## Caenorhabditis elegans mct-2 (MFS domain-containing protein)

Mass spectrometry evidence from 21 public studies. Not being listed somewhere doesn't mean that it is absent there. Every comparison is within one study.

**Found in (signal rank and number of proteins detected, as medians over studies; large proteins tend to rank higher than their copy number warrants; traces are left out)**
* germline  no. 370 of 720 (1 study)
* whole body  no. 1500 of 5100 (4 studies, 790 to 2600)
* gonad  no. 1400 of 2500 (1 study)
* whole organism  no. 2000 of 4100 (6 studies, 610 to 3500)
* whole animal  no. 2200 of 5000 (3 studies, 2100 to 2600)
* young adult  no. 1900 of 3300 (2 studies, 760 to 3100)

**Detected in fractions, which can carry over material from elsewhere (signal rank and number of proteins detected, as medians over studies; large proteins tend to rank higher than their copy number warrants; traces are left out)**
* whole animal, insoluble fraction  no. 1100 of 3900 (1 study)

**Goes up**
* single whole adult Caenorhabditis elegans worms; adult day 10 vs adult day 1: 2.6x (n=10)
* single whole adult Caenorhabditis elegans worms; adult day 10 vs adult day 5: 1.7x (n=10)
* 1-day-old adult Caenorhabditis elegans wild-type worms; cisplatin (300 ug/ml, 6 h) vs untreated: 2.3x (n=4)

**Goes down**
* insoluble protein aggregates from Caenorhabditis elegans; day 6 vs day 0, wild type: 2.2x (n=3)
* insoluble fraction of lysate from non-synchronized hsp-17 deletion Caenorhabditis elegans heated at 37 °C; added Sip1 vs no added chaperone: 1.9x (n=4)
* whole adult C. elegans worms; daf-2(e1370) vs wild type, both at day 15 of adulthood: 1.8x (n=4)

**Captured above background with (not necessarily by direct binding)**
* streptavidin pull-downs of biotinylated proteins from whole L4/young adult Caenorhabditis elegans MP3 strain; SUTU-7::TurboID pull-down vs SEC-61.B TurboID control: 2.9x (n=3)
* streptavidin pull-downs of biotinylated proteins from whole L4/young adult Caenorhabditis elegans MP3 strain; SUTU-7::TurboID pull-down in maco-1 mutant vs SEC-61.B TurboID control: 3x (n=3)

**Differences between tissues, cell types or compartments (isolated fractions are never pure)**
* Caenorhabditis elegans; gonad vs intestine, single-worm tissue: 2.4x higher (n=6)
* Caenorhabditis elegans; gonad vs intestine, tissue pooled from five worms: 9x higher (n=4)